Exosome complex component RRP45 (Rrp45), Drosophila melanogaster

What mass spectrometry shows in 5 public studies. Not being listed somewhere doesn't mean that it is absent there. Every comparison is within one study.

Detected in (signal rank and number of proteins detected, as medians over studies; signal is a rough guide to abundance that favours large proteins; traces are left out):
S2R+ cells; no. 2700 of 4200 (1 study)
testis; no. 3200 of 5700 (1 study)
larva; no. 3200 of 5000 (1 study)
prepupa; no. 4300 of 6900 (1 study)

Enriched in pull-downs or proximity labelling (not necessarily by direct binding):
anti-FLAG pull-downs from nuclear extracts of Drosophila melanogaster early embryos; FLAG-HA-dSetDB1 pull-down vs control pull-down: 2× (n=3)

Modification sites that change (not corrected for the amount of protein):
K25 SUMOylation (diGly remnant on lysine) (Q8T4A9): ovaries of adult Drosophila melanogaster, Ni-affinity purified and K-GG enriched; 6xHis-SUMO-TR pull-down vs wild-type control pull-down: quantified only in His-SUMO (n=3)